Title: Danio rerio nucks1a (Nuclear casein kinase and cyclin-dependent kinase substrate 1)

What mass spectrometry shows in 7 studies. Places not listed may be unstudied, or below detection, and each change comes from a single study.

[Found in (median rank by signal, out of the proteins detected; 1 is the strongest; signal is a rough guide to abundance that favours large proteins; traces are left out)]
* liver	no. 1100 of 5200 (1 study)
* larva	no. 800 of 1300 (1 study)
* PAC2 cells	no. 2400 of 6400 (1 study)
* embryo	no. 2000 of 3800 (1 study)
* ventricle	no. 2600 of 5000 (1 study)
* atrium	no. 2800 of 5300 (1 study)
* sperm	no. 2700 of 4700 (1 study)
* larval trunk	no. 3800 of 5700 (1 study)

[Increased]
* day 14 (stationary phase) vs day 8 (exponential phase) [zebrafish PAC2 embryonic cell line cultured cells]: 1.5× (n=4)
* day 28 (late stationary phase) vs day 4 (early exponential phase) [zebrafish PAC2 embryonic cell line cultured cells]: 3.2× (n=3)
* day 18 (early stationary phase) vs day 7 (mid-exponential phase) [zebrafish PAC2 embryonic cell line cultured cells]: 2.3× (n=3)